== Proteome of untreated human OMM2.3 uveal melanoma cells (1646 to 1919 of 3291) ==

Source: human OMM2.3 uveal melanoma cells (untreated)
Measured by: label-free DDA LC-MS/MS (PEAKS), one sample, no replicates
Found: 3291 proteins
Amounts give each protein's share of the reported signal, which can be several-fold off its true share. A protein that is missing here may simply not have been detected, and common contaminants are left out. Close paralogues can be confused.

rank	gene_name	accession	description	abundance (ppm)
1646	DNMT3A	Q9Y6K1	DNA (cytosine-5)-methyltransferase 3A	49
1647	RENBP	P51606	N-acylglucosamine 2-epimerase	49
1648	HARS1	P12081	Histidine--tRNA ligase, cytoplasmic	49
1649	DYNC1LI1	Q9Y6G9	Cytoplasmic dynein 1 light intermediate chain 1	49
1650	MTX2	O75431	Metaxin-2	49
1651	SRP72	O76094	Signal recognition particle subunit SRP72	49
1652	SPTLC1	O15269	Serine palmitoyltransferase 1	49
1653	ZFYVE16	Q7Z3T8	Zinc finger FYVE domain-containing protein 16	49
1654	SKIC8	Q9GZS3	Superkiller complex protein 8	49
1655	EIF3J	O75822	Eukaryotic translation initiation factor 3 subunit J	49
1656	SF3B5	Q9BWJ5	Splicing factor 3B subunit 5	49
1657	TOR1AIP2	Q8NFQ8	Torsin-1A-interacting protein 2	48
1658	WIZ	M0QXA7	Protein Wiz	48
1659	BOLA2	A0A087WZT3	BolA-like protein 2	48
1660	L2HGDH	C9JVN9	L-2-hydroxyglutarate dehydrogenase mitochondrial	48
1661	UBE2I	H3BQQ9	SUMO-conjugating enzyme UBC9	48
1662	CGGBP1	Q9UFW8	CGG triplet repeat-binding protein 1	48
1663	DPF2	Q92785	Zinc finger protein ubi-d4	48
1664	SURF4	Q5T8U5	Surfeit 4	48
1665	GLYR1	Q49A26	Cytokine-like nuclear factor N-PAC	48
1666	ATP2B1	P20020	Plasma membrane calcium-transporting ATPase 1	48
1667	TM9SF3	Q9HD45	Transmembrane 9 superfamily member 3	48
1668	PHF6	Q5JRC6	PHD finger protein 6 isoform CRA_d	48
1669	VTI1B	Q9UEU0	Vesicle transport through interaction with t-SNAREs homolog 1B	48
1670	ALG6	Q9Y672	Dolichyl pyrophosphate Man9GlcNAc2 alpha-1,3-glucosyltransferase	48
1671	MRPL20	Q9BYC9	Large ribosomal subunit protein bL20m	48
1672	RAB38	P57729	Ras-related protein Rab-38	48
1673	RPA2	P15927	Replication protein A 32 kDa subunit	48
1674	PPIH	C9JQD4	Peptidyl-prolyl cis-trans isomerase	48
1675	EXOSC6	Q5RKV6	Exosome complex component MTR3	48
1676	MRPS11	P82912	Small ribosomal subunit protein uS11m	48
1677	OS9	Q13438	Protein OS-9	48
1678	DNAJC13	O75165	DnaJ homolog subfamily C member 13	48
1679	MRPS6	P82932	Small ribosomal subunit protein bS6m	48
1680	QKI	Q96PU8	KH domain-containing RNA-binding protein QKI	48
1681	COIL	P38432	Coilin	48
1682	LEO1	Q8WVC0	RNA polymerase-associated protein LEO1	47
1683	AIP	O00170	AH receptor-interacting protein	47
1684	XAB2	Q9HCS7	Pre-mRNA-splicing factor SYF1	47
1685	EIF4G2	P78344	Eukaryotic translation initiation factor 4 gamma 2	47
1686	STIM1	Q13586	Stromal interaction molecule 1	47
1687	CHP1	Q99653	Calcineurin B homologous protein 1	47
1688	RPS29	P62273	Small ribosomal subunit protein uS14	47
1689	MRPL22	Q9NWU5	Large ribosomal subunit protein uL22m	47
1690	BCAS2	O75934	Pre-mRNA-splicing factor SPF27	47
1691	TRIP12	Q14669	E3 ubiquitin-protein ligase TRIP12	47
1692	TCF20	Q9UGU0	Transcription factor 20	47
1693	BANF1	O75531	Barrier-to-autointegration factor	47
1694	TUBA1C	Q9BQE3	Tubulin alpha-1C chain	47
1695	SUGP2	Q8IX01	SURP and G-patch domain-containing protein 2	47
1696	BPNT2	Q9NX62	Golgi-resident adenosine 3',5'-bisphosphate 3'-phosphatase	46
1697	HSD17B4	P51659	Peroxisomal multifunctional enzyme type 2	46
1698	ARPC1B	O15143	Actin-related protein 2/3 complex subunit 1B	46
1699	SELENBP1	Q13228	Methanethiol oxidase	46
1700	LARP1	Q6PKG0	La-related protein 1	46
1701	RBM17	Q96I25	Splicing factor 45	46
1702	EIF4E	P06730	Eukaryotic translation initiation factor 4E	46
1703	PNKP	M0QYH2	Bifunctional polynucleotide phosphatase/kinase	46
1704	ADRM1	Q16186	Proteasomal ubiquitin receptor ADRM1	46
1705	FARSA	Q9Y285	Phenylalanine--tRNA ligase alpha subunit	46
1706	NUP88	Q99567	Nuclear pore complex protein Nup88	46
1707	ISYNA1	Q9NPH2	Inositol-3-phosphate synthase 1	46
1708	SMPD4	H7BXF4	Sphingomyelin phosphodiesterase 4	46
1709	ARPC3	O15145	Actin-related protein 2/3 complex subunit 3	46
1710	ANP32E	Q9BTT0	Acidic leucine-rich nuclear phosphoprotein 32 family member E	45
1711	UBE2K	P61086	Ubiquitin-conjugating enzyme E2 K	45
1712	FAM120A	Q9NZB2	Constitutive coactivator of PPAR-gamma-like protein 1	45
1713	COPG1	Q9Y678	Coatomer subunit gamma-1	45
1714	JPT1	Q9UK76	Jupiter microtubule associated homolog 1	45
1715	MATN2	O00339	Matrilin-2	45
1716	HAX1	O00165	HCLS1-associated protein X-1	45
1717	CDK11B	A0A0D9SEI3	Cyclin-dependent kinase 11B	45
1718	CDH2	P19022	Cadherin-2	45
1719	GLRX5	Q86SX6	Glutaredoxin-related protein 5, mitochondrial	45
1720	CD47	A0A2R8Y484	Leukocyte surface antigen CD47	45
1721	RAB5B	P61020	Ras-related protein Rab-5B	45
1722	GUSB	P08236	Beta-glucuronidase	44
1723	ERLIN1	O75477	Erlin-1	44
1724	RING1	Q06587	E3 ubiquitin-protein ligase RING1	44
1725	POLD1	P28340	DNA polymerase delta catalytic subunit	44
1726	CTBP2	P56545	C-terminal-binding protein 2	44
1727	CPT1A	P50416	Carnitine O-palmitoyltransferase 1, liver isoform	44
1728	NCAPD2	Q15021	Condensin complex subunit 1	44
1729	URB1	O60287	Nucleolar pre-ribosomal-associated protein 1	44
1730	PWP1	Q13610	Periodic tryptophan protein 1 homolog	44
1731	STAT1	P42224	Signal transducer and activator of transcription 1-alpha/beta	44
1732	MRPL41	Q8IXM3	Large ribosomal subunit protein mL41	44
1733	TOR1AIP1	J3KN66	Torsin-1A-interacting protein 1	43
1734	WDR82	Q6UXN9	WD repeat-containing protein 82	43
1735	CUL4B	K4DI93	Cullin 4B isoform CRA_e	43
1736	UQCR10	Q9UDW1	Cytochrome b-c1 complex subunit 9	43
1737	KPNA4	O00629	Importin subunit alpha-3	43
1738	MRRF	Q96E11	Ribosome-recycling factor, mitochondrial	43
1739	CEP170	Q5SW79	Centrosomal protein of 170 kDa	43
1740	FLOT2	J3QLD9	Flotillin-2	43
1741	HPRT1	P00492	Hypoxanthine-guanine phosphoribosyltransferase	43
1742	FAM98B	Q52LJ0	Protein FAM98B	43
1743	RAB35	Q15286	Ras-related protein Rab-35	42
1744	ZNF24	P17028	Zinc finger protein 24	42
1745	MRPL14	Q6P1L8	Large ribosomal subunit protein uL14m	42
1746	NCAPG	Q9BPX3	Condensin complex subunit 3	42
1747	RBM27	Q9P2N5	RNA-binding protein 27	42
1748	TMEM230	Q96A57	Transmembrane protein 230	42
1749	NUP188	Q5SRE5	Nucleoporin NUP188	42
1750	LSM4	Q9Y4Z0	U6 snRNA-associated Sm-like protein LSm4	42
1751	MTPN	P58546	Myotrophin	42
1752	CDS2	O95674	Phosphatidate cytidylyltransferase 2	42
1753	ECI2	A0A0C4DGA2	Enoyl-CoA delta isomerase 2 mitochondrial	42
1754	ADD1	E7EV99	Alpha-adducin	42
1755	UTP6	Q9NYH9	U3 small nucleolar RNA-associated protein 6 homolog	42
1756	GTF2F1	P35269	General transcription factor IIF subunit 1	42
1757	MRPL23	Q16540	Large ribosomal subunit protein uL23m	42
1758	EIF1	P41567	Eukaryotic translation initiation factor 1	41
1759	PKM	P14618	Pyruvate kinase PKM	41
1760	ELOVL5	Q9NYP7	Very long chain fatty acid elongase 5	41
1761	SPTAN1	Q13813	Spectrin alpha chain, non-erythrocytic 1	41
1762	HAGH	H3BPK3	Hydroxyacylglutathione hydrolase mitochondrial	41
1763	SMIM12	Q96EX1	Small integral membrane protein 12	41
1764	SKP1	E5RJR5	S-phase kinase-associated protein 1	41
1765	POLE3	Q9NRF9	DNA polymerase epsilon subunit 3	41
1766	HNRNPC	B2R5W2	Heterogeneous nuclear ribonucleoproteins C1/C2	41
1767	POLR2C	P19387	DNA-directed RNA polymerase II subunit RPB3	41
1768	CAP2	P40123	Adenylyl cyclase-associated protein 2	41
1769	COPB1	P53618	Coatomer subunit beta	41
1770	MRPL44	Q9H9J2	Large ribosomal subunit protein mL44	40
1771	AGA	P20933	N(4)-(beta-N-acetylglucosaminyl)-L-asparaginase	40
1772	OSTM1	A0A0A0MSP4	Osteopetrosis-associated transmembrane protein 1	40
1773	PVR	A0A0C4DG49	Poliovirus receptor	40
1774	GATAD2B	A0A0U1RRM1	Transcriptional repressor p66-beta	40
1775	NDUFA11	Q86Y39	NADH dehydrogenase [ubiquinone] 1 alpha subcomplex subunit 11	40
1776	DPP7	Q9UHL4	Dipeptidyl peptidase 2	40
1777	PAF1	Q8N7H5	RNA polymerase II-associated factor 1 homolog	40
1778	CMSS1	C9J384	Protein CMSS1	40
1779	VAMP7	P51809	Vesicle-associated membrane protein 7	40
1780	COTL1	Q14019	Coactosin-like protein	40
1781	CD81	E9PJK1	Tetraspanin	40
1782	CARS1	P49589	Cysteine--tRNA ligase, cytoplasmic	40
1783	CDKN2AIP	Q9NXV6	CDKN2A-interacting protein	39
1784	PPA1	Q15181	Inorganic pyrophosphatase	39
1785	HAT1	O14929	Histone acetyltransferase type B catalytic subunit	39
1786	CRNKL1	Q5JY65	Crooked neck-like protein 1	39
1787	ARL8B	Q9NVJ2	ADP-ribosylation factor-like protein 8B	39
1788	SART3	Q15020	Spliceosome associated factor 3, U4/U6 recycling protein	39
1789	CCDC51	Q96ER9	Mitochondrial potassium channel	39
1790	UBQLN1	Q9UMX0	Ubiquilin-1	39
1791	NAA10	P41227	N-alpha-acetyltransferase 10	39
1792	TUBB2A	Q13885	Tubulin beta-2A chain	39
1793	HGS	O14964	Hepatocyte growth factor-regulated tyrosine kinase substrate	39
1794	KPNA6	O60684	Importin subunit alpha-7	38
1795	THOP1	P52888	Thimet oligopeptidase	38
1796	HUWE1	Q7Z6Z7	E3 ubiquitin-protein ligase HUWE1	38
1797	SNAP23	O00161	Synaptosomal-associated protein 23	38
1798	MPRIP	J3KSW8	Myosin phosphatase Rho-interacting protein	38
1799	ADAM10	O14672	Disintegrin and metalloproteinase domain-containing protein 10	38
1800	ENDOD1	O94919	Endonuclease domain-containing 1 protein	38
1801	STX12	B1AJQ6	Syntaxin-12	38
1802	RALA	P11233	Ras-related protein Ral-A	38
1803	NDUFA7	O95182	NADH dehydrogenase [ubiquinone] 1 alpha subcomplex subunit 7	38
1804	CLIC4	Q9Y696	Chloride intracellular channel protein 4	38
1805	DNAJA2	O60884	DnaJ homolog subfamily A member 2	38
1806	WRNIP1	Q96S55	ATPase WRNIP1	38
1807	NOC4L	Q9BVI4	Nucleolar complex protein 4 homolog	38
1808	AK1	P00568	Adenylate kinase isoenzyme 1	38
1809	DHX16	O60231	Pre-mRNA-splicing factor ATP-dependent RNA helicase DHX16	38
1810	MBP	P02686	Myelin basic protein	38
1811	NPC1	O15118	NPC intracellular cholesterol transporter 1	38
1812	RHOT2	Q8IXI1	Mitochondrial Rho GTPase 2	38
1813	EIF5	P55010	Eukaryotic translation initiation factor 5	38
1814	KIF4A	O95239	Chromosome-associated kinesin KIF4A	37
1815	MRPS18A	Q9NVS2	Large ribosomal subunit protein mL66	37
1816	NCKAP1	Q9Y2A7	Nck-associated protein 1	37
1817	ZBTB10	Q96DT7	Zinc finger and BTB domain-containing protein 10	37
1818	NUSAP1	Q9BXS6	Nucleolar and spindle-associated protein 1	37
1819	LUC7L2	Q9Y383	Putative RNA-binding protein Luc7-like 2	37
1820	CARHSP1	Q9Y2V2	Calcium-regulated heat-stable protein 1	37
1821	NPM3	O75607	Nucleoplasmin-3	37
1822	UBR4	Q5T4S7	E3 ubiquitin-protein ligase UBR4	37
1823	BOD1L1	Q8NFC6	Biorientation of chromosomes in cell division protein 1-like 1	37
1824	HIGD1A	Q9Y241	HIG1 domain family member 1A, mitochondrial	37
1825	MALSU1	Q96EH3	Mitochondrial assembly of ribosomal large subunit protein 1	37
1826	MEPCE	Q7L2J0	7SK snRNA methylphosphate capping enzyme	37
1827	DCAF13	Q9NV06	DDB1- and CUL4-associated factor 13	37
1828	SYNGR1	B5MCD7	cDNA FLJ52856 highly similar to Synaptogyrin-1	37
1829	ARF6	P62330	ADP-ribosylation factor 6	37
1830	GSTM3	P21266	Glutathione S-transferase Mu 3	37
1831	DNPH1	O43598	5-hydroxymethyl-dUMP N-hydrolase	37
1832	AP1B1	Q10567	AP-1 complex subunit beta-1	37
1833	ABCB7	O75027	Iron-sulfur clusters transporter ABCB7, mitochondrial	37
1834	EXOSC7	Q15024	Exosome complex component RRP42	36
1835	IGF2BP3	O00425	Insulin-like growth factor 2 mRNA-binding protein 3	36
1836	NDUFAF2	Q8N183	NADH dehydrogenase [ubiquinone] 1 alpha subcomplex assembly factor 2	36
1837	VPS35	Q96QK1	Vacuolar protein sorting-associated protein 35	36
1838	LYPLA1	A0A087X1K9	Acyl-protein thioesterase 1	36
1839	CTR9	Q6PD62	RNA polymerase-associated protein CTR9 homolog	36
1840	NDUFA3	O95167	NADH dehydrogenase [ubiquinone] 1 alpha subcomplex subunit 3	36
1841	ZMYM3	A6NHN7	Zinc finger MYM-type protein 3	36
1842	ABCF2	Q9UG63	ATP-binding cassette sub-family F member 2	36
1843	MRE11	P49959	Double-strand break repair protein MRE11	36
1844	NDUFB9	E9PF49	NADH dehydrogenase [ubiquinone] 1 beta subcomplex subunit 9	36
1845	MRPL50	Q8N5N7	Large ribosomal subunit protein mL50	36
1846	NCBP2	P52298	Nuclear cap-binding protein subunit 2	36
1847	MTA1	Q13330	Metastasis-associated protein MTA1	36
1848	ATP6V1G1	O75348	V-type proton ATPase subunit G 1	36
1849	SRI	P30626	Sorcin	36
1850	HTATIP2	Q9BUP3	Protein HTATIP2	36
1851	CTPS1	P17812	CTP synthase 1	36
1852	ACAT2	Q9BWD1	Acetyl-CoA acetyltransferase, cytosolic	35
1853	EPB41L3	A0A0A0MRA8	Band 4.1-like protein 3	35
1854	GBE1	E9PGM4	1 4-alpha-glucan-branching enzyme	35
1855	MGST3	O14880	Glutathione S-transferase 3, mitochondrial	35
1856	PRRC2A	P48634	Protein PRRC2A	35
1857	RRP15	Q9Y3B9	RRP15-like protein	35
1858	CAPZA2	P47755	F-actin-capping protein subunit alpha-2	35
1859	RHOG	P84095	Rho-related GTP-binding protein RhoG	35
1860	NUDT9	Q9BW91	ADP-ribose pyrophosphatase, mitochondrial	35
1861	LLPH	Q9BRT6	Protein LLP homolog	35
1862	PFAS	O15067	Phosphoribosylformylglycinamidine synthase	35
1863	MOV10	Q9HCE1	Helicase MOV-10	35
1864	NIPSNAP2	O75323	Protein NipSnap homolog 2	35
1865	OXSR1	O95747	Serine/threonine-protein kinase OSR1	35
1866	NUP37	Q8NFH4	Nucleoporin Nup37	35
1867	APOOL	A0A087WYF7	MICOS complex subunit	35
1868	FUCA2	Q9BTY2	Plasma alpha-L-fucosidase	35
1869	PIGS	Q96S52	GPI-anchor transamidase component PIGS	35
1870	BLVRA	P53004	Biliverdin reductase A	35
1871	ZC3H4	M0QY97	Zinc finger CCCH domain-containing protein 4	35
1872	CHD4	A0A2R8Y425	Chromodomain-helicase-DNA-binding protein 4	34
1873	TMA7	Q9Y2S6	Translation machinery-associated protein 7	34
1874	SLC25A32	Q9H2D1	Solute carrier family 25 member 32	34
1875	FNDC3B	Q53EP0	Fibronectin type III domain-containing protein 3B	34
1876	SLC25A40	Q8TBP6	Mitochondrial glutathione transporter SLC25A40	34
1877	GLG1	Q92896	Golgi apparatus protein 1	34
1878	MACF1	H3BQK9	Microtubule-actin cross-linking factor 1 isoforms 1/2/3/5	34
1879	EPHA2	P29317	Ephrin type-A receptor 2	34
1880	PPP1CC	F8VYE8	Serine/threonine-protein phosphatase	34
1881	CTSC	P53634	Dipeptidyl peptidase 1	34
1882	PLCG1	P19174	1-phosphatidylinositol 4,5-bisphosphate phosphodiesterase gamma-1	34
1883	SLC25A29	Q8N8R3	Mitochondrial basic amino acids transporter	34
1884	POGZ	Q7Z3K3	Pogo transposable element with ZNF domain	34
1885	CHMP2A	O43633	Charged multivesicular body protein 2a	34
1886	LRP1	Q07954	Prolow-density lipoprotein receptor-related protein 1	34
1887	DDX31	F8WAJ0	RNA helicase	34
1888	UBXN4	Q92575	UBX domain-containing protein 4	34
1889	UFD1	Q92890	Ubiquitin recognition factor in ER-associated degradation protein 1	34
1890	ZEB2	A0A1B0GW50	Zinc finger E-box-binding homeobox 2	34
1891	CDYL	Q9Y232	Chromodomain Y-like protein	34
1892	ATXN10	Q9UBB4	Ataxin-10	34
1893	MIA3	Q5JRA6	Transport and Golgi organization protein 1 homolog	33
1894	EED	O75530	Polycomb protein EED	33
1895	DIMT1	Q9UNQ2	Dimethyladenosine transferase	33
1896	NDUFS4	O43181	NADH dehydrogenase [ubiquinone] iron-sulfur protein 4, mitochondrial	33
1897	PPIG	C9JM79	Peptidyl-prolyl cis-trans isomerase G	33
1898	RAD23A	P54725	UV excision repair protein RAD23 homolog A	33
1899	NAXE	Q8NCW5	NAD(P)H-hydrate epimerase	33
1900	PEDS1-UBE2V1	I3L0A0	HCG2044781	33
1901	GCN1	Q92616	Stalled ribosome sensor GCN1	33
1902	TRMU	A0A2R8Y4R7	Mitochondrial tRNA-specific 2-thiouridylase 1	33
1903	ZCCHC17	Q9NP64	Zinc finger CCHC domain-containing protein 17	33
1904	VARS2	A0A140TA45	Valine--tRNA ligase mitochondrial	33
1905	NME4	O00746	Nucleoside diphosphate kinase, mitochondrial	33
1906	ATAD1	Q8NBU5	Outer mitochondrial transmembrane helix translocase	33
1907	UBE2V1	Q13404	Ubiquitin-conjugating enzyme E2 variant 1	33
1908	HSDL2	Q6YN16	Hydroxysteroid dehydrogenase-like protein 2	33
1909	EFHD2	Q96C19	EF-hand domain-containing protein D2	32
1910	SEH1L	Q96EE3	Nucleoporin SEH1	32
1911	RAB18	Q9NP72	Ras-related protein Rab-18	32
1912	KPNA3	O00505	Importin subunit alpha-4	32
1913	CHORDC1	Q9UHD1	Cysteine and histidine-rich domain-containing protein 1	32
1914	RDH13	Q8NBN7	Retinol dehydrogenase 13	32
1915	INCENP	Q9NQS7	Inner centromere protein	32
1916	BCS1L	Q9Y276	Mitochondrial chaperone BCS1	32
1917	THOC1	A0A087WWS1	THO complex subunit 1	32
1918	ERAL1	O75616	GTPase Era, mitochondrial	32
1919	PSMF1	Q5QPM7	Proteasome inhibitor PI31 subunit	32